## Proteins co-purifying with tagged human claudin-1 in dog MDCK-C7 kidney epithelial cells

Human claudin-1, fused at its N-terminus to a yellow or cyan fluorescent protein, was expressed in MDCK-C7 dog kidney epithelial cells and pulled down with an anti-GFP nanobody. Proteins were identified by label-free mass spectrometry and compared with pull-downs from cells expressing free cytosolic GFP. Claudins are four-pass membrane proteins that form the sealing strands and paracellular pores of tight junctions.

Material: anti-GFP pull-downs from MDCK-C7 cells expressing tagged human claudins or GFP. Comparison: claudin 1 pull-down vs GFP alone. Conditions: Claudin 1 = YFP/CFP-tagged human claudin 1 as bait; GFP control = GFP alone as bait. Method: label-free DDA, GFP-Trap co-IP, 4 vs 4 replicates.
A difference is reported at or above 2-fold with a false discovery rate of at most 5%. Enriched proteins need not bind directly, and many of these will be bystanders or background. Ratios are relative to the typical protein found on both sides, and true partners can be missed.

Of 1968 proteins compared, 156 were enriched.

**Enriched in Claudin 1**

| Gene name | Protein name | Fold | Same direction in |
| --- | --- | --- | --- |
| SFXN3 | Sideroflexin | 8.7× | 4/4 |
| APMAP | Adipocyte plasma membrane associated protein | 7.4× | 4/4 |
| SLC25A12 | Solute carrier family 25 member 12 | 6.2× | 4/4 |
| CCDC51 | Coiled-coil domain containing 51 | 5.4× | 4/4 |
| SEC61G | Protein transport protein Sec61 subunit gamma | 5× | 3/3 |
| ACBD5 | Acyl-CoA-binding domain-containing protein 5 | 4.6× | 4/4 |
| DHTKD1 | Dehydrogenase E1 and transketolase domain containing 1 | 4.4× | 4/4 |
| SLC25A1 | Solute carrier family 25 member 1 | 4.4× | 4/4 |
| YIPF3 | Yip1 domain family member 3 | 4.2× | 4/4 |
| J9NZZ6 | Uncharacterized protein | 4× | 4/4 |
| SYNJ2BP | Uncharacterized protein | 4× | 4/4 |
| SLC2A1 | Solute carrier family 2 member 1 | 4× | 4/4 |
| SLC25A13 | Solute carrier family 25 member 13 | 3.9× | 4/4 |
| ABCD3 | ATP binding cassette subfamily D member 3 | 3.6× | 4/4 |
| LBR | Lamin B receptor | 3.6× | 4/4 |
| SLC25A25 | Solute carrier family 25 member 25 | 3.5× | 4/4 |
| DGAT1 | O-acyltransferase | 3.4× | 4/4 |
| RGS2 | Regulator of G protein signaling 2 | 3.4× | 4/4 |
| ABCB10 | ATP binding cassette subfamily B member 10 | 3.3× | 4/4 |
| TIMM23B | Mitochondrial import inner membrane translocase subunit TIM23 | 3.3× | 4/4 |
| GJA1 | Gap junction alpha-1 protein | 3.3× | 4/4 |
| TMEM45B | Transmembrane protein 45B | 3.2× | 4/4 |
| ATP11A | Phospholipid-transporting ATPase | 3.2× | 4/4 |
| DHRS7B | Dehydrogenase/reductase 7B | 3.1× | 4/4 |
| PGS1 | CDP-diacylglycerol--glycerol-3-phosphate 3-phosphatidyltransferase | 3.1× | 4/4 |
| DAAM1 | Dishevelled associated activator of morphogenesis 1 | 3.1× | 4/4 |
| CDH17 | Cadherin 17 | 3× | 4/4 |
| ABCA8 | ATP binding cassette subfamily A member 8 | 3× | 4/4 |
| SLC25A11 | Solute carrier family 25 member 11 | 3× | 4/4 |
| AHCTF1 | AT-hook containing transcription factor 1 | 3× | 4/4 |
| TRIM59 | Tripartite motif containing 59 | 2.9× | 4/4 |
| OXA1L | OXA1L, mitochondrial inner membrane protein | 2.8× | 4/4 |
| LAMC2 | Laminin subunit gamma 2 | 2.8× | 4/4 |
| PLEKHG3 | Pleckstrin homology and RhoGEF domain containing G3 | 2.8× | 4/4 |
| SLC12A4 | K-Cl cotransporter | 2.7× | 4/4 |
| FADS3 | Fatty acid desaturase 3 | 2.7× | 4/4 |
| TMEM63B | Transmembrane protein 63B | 2.7× | 2/2 |
| NIPBL | Nipped-B protein | 2.7× | 4/4 |
| LPCAT4 | Lysophosphatidylcholine acyltransferase 4 | 2.7× | 4/4 |
| CHAMP1 | Chromosome alignment maintaining phosphoprotein 1 | 2.7× | 3/3 |
| VASN | Vasorin | 2.7× | 4/4 |
| LPGAT1 | Lysophosphatidylglycerol acyltransferase 1 | 2.7× | 4/4 |
| ATAD1 | ATPase family, AAA domain containing 1 | 2.7× | 4/4 |
| TAPT1 | Transmembrane anterior posterior transformation 1 | 2.7× | 4/4 |
| SGPP1 | Sphingosine-1-phosphate phosphatase 1 | 2.6× | 4/4 |
| ACOX1 | Acyl-coenzyme A oxidase | 2.6× | 4/4 |
| NUMA1 | Nuclear mitotic apparatus protein 1 | 2.6× | 4/4 |
| YARS2 | Tyrosine--tRNA ligase | 2.6× | 4/4 |
| SPCS1 | Signal peptidase complex subunit 1 | 2.6× | 4/4 |
| CISD2 | CDGSH iron sulfur domain 2 | 2.6× | 4/4 |
| SLC4A2 | Anion exchange protein | 2.5× | 4/4 |
| FZD6 | Frizzled-6 | 2.5× | 4/4 |
| SPCS3 | Signal peptidase complex subunit 3 | 2.5× | 4/4 |
| AFAP1 | Actin filament associated protein 1 | 2.5× | 4/4 |
| DHCR7 | 7-dehydrocholesterol reductase | 2.5× | 4/4 |
| SLC25A5 | Solute carrier family 25 member 5 | 2.5× | 4/4 |
| TM9SF3 | Transmembrane 9 superfamily member | 2.5× | 4/4 |
| CLDN3 | Claudin-3 | 2.5× | 4/4 |
| CHPT1 | Choline phosphotransferase 1 | 2.5× | 3/3 |
| ZC3H11A | Uncharacterized protein | 2.5× | 4/4 |
| ACVR1 | Serine/threonine-protein kinase receptor | 2.5× | 4/4 |
| NOL8 | Uncharacterized protein | 2.5× | 4/4 |
| LMO7 | LIM domain 7 | 2.5× | 4/4 |
| JAG2 | Delta-like protein | 2.5× | 4/4 |
| SLC16A1 | Solute carrier family 16 member 1 | 2.5× | 4/4 |
| SLC25A4 | Solute carrier family 25 member 4 | 2.5× | 4/4 |
| ARID1A | AT-rich interaction domain 1A | 2.5× | 4/4 |
| PHF3 | PHD finger protein 3 | 2.4× | 4/4 |
| TMEM126B | Transmembrane protein 126B | 2.4× | 4/4 |
| GPX8 | Glutathione peroxidase | 2.4× | 4/4 |
| OSBPL8 | Oxysterol-binding protein | 2.4× | 4/4 |
| FLVCR1 | Uncharacterized protein | 2.4× | 4/4 |
| PRKCH | Protein kinase C eta type | 2.4× | 4/4 |
| PTGS2 | Cyclooxygenase 2 | 2.3× | 4/4 |
| ZDHHC18 | Palmitoyltransferase | 2.3× | 4/4 |
| DNTTIP2 | Deoxynucleotidyltransferase terminal interacting protein 2 | 2.3× | 4/4 |
| TMEM33 | Transmembrane protein 33 | 2.3× | 4/4 |
| ITPR2 | Inositol 1,4,5-trisphosphate receptor type 2 | 2.3× | 4/4 |
| SUN1 | Sad1 and UNC84 domain containing 1 | 2.3× | 4/4 |
| ZC3H14 | Zinc finger CCCH-type containing 14 | 2.3× | 4/4 |
| STOM | Stomatin | 2.3× | 4/4 |
| PTK7 | Uncharacterized protein | 2.2× | 4/4 |
| SEC11A | Signal peptidase complex catalytic subunit SEC11A | 2.2× | 4/4 |
| MPP7 | Membrane palmitoylated protein 7 | 2.2× | 4/4 |
| ITPR3 | Inositol 1,4,5-trisphosphate receptor type 3 | 2.2× | 4/4 |
| SPCS2 | Signal peptidase complex subunit 2 | 2.2× | 4/4 |
| KDM2A | Lysine demethylase 2A | 2.2× | 3/3 |
| TMEM120A | Transmembrane protein 120A | 2.2× | 4/4 |
| C20H19orf70 | MICOS complex subunit MIC13 | 2.2× | 4/4 |
| SSR3 | Signal sequence receptor subunit 3 | 2.2× | 4/4 |
| ARG2 | Arginase | 2.2× | 4/4 |
| ARL6IP6 | ADP ribosylation factor like GTPase 6 interacting protein 6 | 2.2× | 4/4 |
| IGF1R | Tyrosine-protein kinase receptor | 2.2× | 4/4 |
| ERN1 | Endoplasmic reticulum to nucleus signaling 1 | 2.2× | 4/4 |
| PLPP6 | Phospholipid phosphatase 6 | 2.2× | 4/4 |
| LEMD3 | LEM domain containing 3 | 2.1× | 4/4 |
| ABHD12 | Abhydrolase domain containing 12 | 2.1× | 4/4 |
| RBM4B | RNA binding motif protein 4B | 2.1× | 4/4 |
| SIGIRR | Single Ig and TIR domain containing | 2.1× | 4/4 |
| ATL2 | Atlastin GTPase 2 | 2.1× | 4/4 |
| CDC42 | Cell division control protein 42 homolog | 2.1× | 4/4 |
| UQCRFS1 | Cytochrome b-c1 complex subunit Rieske, mitochondrial | 2.1× | 4/4 |
| ATP2C1 | Calcium-transporting ATPase | 2.1× | 4/4 |
| PPP1R10 | Protein phosphatase 1 regulatory subunit 10 | 2.1× | 4/4 |
| VAPA | VAMP associated protein A | 2.1× | 4/4 |
| GATAD2A | GATA zinc finger domain containing 2A | 2.1× | 4/4 |
| MICAL2 | Microtubule associated monooxygenase, calponin and LIM domain containing 2 | 2.1× | 4/4 |
| C2CD2L | C2CD2 like | 2.1× | 4/4 |
| CAPN5 | Calpain 5 | 2.1× | 4/4 |
| PDIA6 | Uncharacterized protein | 2.1× | 4/4 |
| TIMM29 | Translocase of inner mitochondrial membrane 29 | 2.1× | 4/4 |
| SLC30A9 | Solute carrier family 30 member 9 | 2.1× | 4/4 |
| PIGO | Uncharacterized protein | 2.1× | 4/4 |
| SLC25A3 | Uncharacterized protein | 2× | 4/4 |
| VDAC2 | Voltage dependent anion channel 2 | 2× | 4/4 |
| ITPRID2 | Sperm specific antigen 2 | 2× | 4/4 |
| C2CD2 | C2 calcium dependent domain containing 2 | 2× | 4/4 |
| IFFO2 | Uncharacterized protein | 2× | 4/4 |
| CYCS | Cytochrome c | 2× | 4/4 |
| AUP1 | AUP1, lipid droplet regulating VLDL assembly factor | 2× | 4/4 |

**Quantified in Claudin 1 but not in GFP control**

| Gene | Protein name | Organism | Replicates detected |
| --- | --- | --- | --- |
| CLDN1 | Claudin-1 | Homo sapiens | 4/4 |
| TMCO1 | Calcium load-activated calcium channel | Canis lupus | 4/4 |
| ANO10 | Anoctamin | Canis lupus | 4/4 |
| CERS3 | Ceramide synthase 3 | Canis lupus | 4/4 |
| SLC38A10 | Solute carrier family 38 member 10 | Canis lupus | 4/4 |
| ZDHHC6 | Palmitoyltransferase | Canis lupus | 4/4 |
| TIMM17B | Mitochondrial import inner membrane translocase subunit TIM17 | Canis lupus | 4/4 |
| ZDHHC13 | Palmitoyltransferase | Canis lupus | 4/4 |
| F2RL1 | F2R like trypsin receptor 1 | Canis lupus | 4/4 |
| TMC4 | Transmembrane channel-like protein | Canis lupus | 4/4 |
| PIEZO1 | Piezo-type mechanosensitive ion channel component | Canis lupus | 4/4 |
| GPX1 | Glutathione peroxidase | Canis lupus | 4/4 |
| TCF20 | Transcription factor 20 | Canis lupus | 4/4 |
| RIF1 | Replication timing regulatory factor 1 | Canis lupus | 4/4 |
| LMBRD2 | LMBR1 domain containing 2 | Canis lupus | 4/4 |
| PIGX | Phosphatidylinositol glycan anchor biosynthesis class X | Canis lupus | 4/4 |
| LCLAT1 | Lysocardiolipin acyltransferase 1 | Canis lupus | 4/4 |
| GPRC5B | G protein-coupled receptor class C group 5 member B | Canis lupus | 4/4 |
| AHCYL1 | Adenosylhomocysteinase | Canis lupus | 4/4 |
| SLC1A4 | Solute carrier family 1 member 4 | Canis lupus | 4/4 |
| NDUFAF6 | NADH:ubiquinone oxidoreductase complex assembly factor 6 | Canis lupus | 4/4 |
| CARS2 | Cysteinyl-tRNA synthetase 2, mitochondrial | Canis lupus | 4/4 |
| RHOB | Ras homolog family member B | Canis lupus | 4/4 |
| SLC35A2 | UDP-galactose translocator | Canis lupus | 4/4 |
| STUB1 | STIP1 homology and U-box containing protein 1 | Canis lupus | 4/4 |
| GK5 | Glycerol kinase 5 (putative) | Canis lupus | 4/4 |
| DSC2 | Desmocollin 2 | Canis lupus | 4/4 |
| HEPH | Hephaestin | Canis lupus | 4/4 |
| TSPAN6 | Tetraspanin | Canis lupus | 4/4 |
| POLD2 | DNA polymerase delta 2, accessory subunit | Canis lupus | 4/4 |
| CGN | Cingulin | Canis lupus | 4/4 |
| LOC477937 | Uncharacterized protein | Canis lupus | 4/4 |
| RNF169 | Ring finger protein 169 | Canis lupus | 4/4 |
| SLC25A15 | Solute carrier family 25 member 15 | Canis lupus | 4/4 |
| ADAM12 | ADAM metallopeptidase domain 12 | Canis lupus | 4/4 |
| LOX | Lysyl oxidase | Canis lupus | 4/4 |

The bait, claudin-1, was detected in its pull-downs but not in the GFP control. Many of the enriched proteins are inner mitochondrial membrane carriers (SLC25A12, SLC25A1, SLC25A13, sideroflexin SFXN3) and ER membrane proteins, and the gap junction protein connexin 43 (GJA1) is also raised. Because the control bait is a soluble cytosolic protein, some of this enrichment may reflect general co-purification of detergent-solubilised membrane proteins rather than specific binding.